# Pip4p2 (Type 2 phosphatidylinositol 4,5-bisphosphate 4-phosphatase) in Rattus norvegicus

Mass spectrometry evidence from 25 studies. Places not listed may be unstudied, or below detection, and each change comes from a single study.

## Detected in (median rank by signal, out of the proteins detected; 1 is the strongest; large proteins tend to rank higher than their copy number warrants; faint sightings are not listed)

  glomerulus [no. 1600 of 6200 (1 study)]
  kidney tubules [no. 2200 of 5900 (1 study)]
  bone marrow mesenchymal stromal cells [no. 2700 of 7300 (1 study)]
  heart [no. 2800 of 6500 (2 studies, 2000 to 3700)]
  heart left ventricle [no. 2300 of 3900 (1 study)]
  PC12 cells [no. 2300 of 3600 (1 study)]
  atrial cardiomyocytes [no. 2500 of 4400 (1 study)]
  NR8383 cells [no. 3000 of 6000 (1 study)]
  neurointermediate lobe of pituitary [no. 3400 of 7400 (2 studies, 2900 to 3900)]
  lung [no. 3500 of 7600 (2 studies, 3200 to 3900)]
  INS-1E cells [no. 4300 of 10000 (1 study)]
  primitive heart tube [no. 3600 of 7100 (1 study)]
  heart primordium [no. 3600 of 7200 (1 study)]
  submandibular gland [no. 3000 of 4700 (1 study)]
  hippocampus [no. 4000 of 8000 (3 studies, 2900 to 5200)]
  spinal cord [no. 3700 of 6200 (3 studies, 2600 to 4300)]
  kidney [no. 4100 of 6500 (2 studies, 3000 to 5200)]
  frontal cortex [no. 4200 of 6700 (1 study)]

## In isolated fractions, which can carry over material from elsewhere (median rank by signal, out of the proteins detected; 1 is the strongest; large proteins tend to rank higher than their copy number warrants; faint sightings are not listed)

  L6 myoblasts, membranes [no. 1900 of 6200 (1 study)]
  INS-1E cells, nucleus [no. 2700 of 9300 (1 study)]
  INS-1E cells, membranes [no. 2800 of 9300 (1 study)]

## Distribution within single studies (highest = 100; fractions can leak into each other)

  fractions of INS-1E cells: nucleus 100, membranes 80, whole 47, cytoplasm 4

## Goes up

  spinal cord of adult Sprague-Dawley rats; cryoapplication spinal cord injury site vs intact (15 h): 1.5-fold (n=2)

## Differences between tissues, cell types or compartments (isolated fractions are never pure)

  Rattus norvegicus INS-1E cells; cytoplasm vs total lysate: 16-fold lower (n=3)
  Rattus norvegicus INS-1E cells; nucleus vs total lysate: 2-fold higher (n=3)

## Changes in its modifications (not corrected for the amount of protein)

  S14 phosphorylation (Q4V888): differentiated rat L6 myotubes; hyperosmotic stress vs untreated: 3.4-fold lower (n=3)
  T22 phosphorylation (Q4V888): differentiated rat L6 myotubes; TPA vs untreated: 1.8-fold lower (n=3)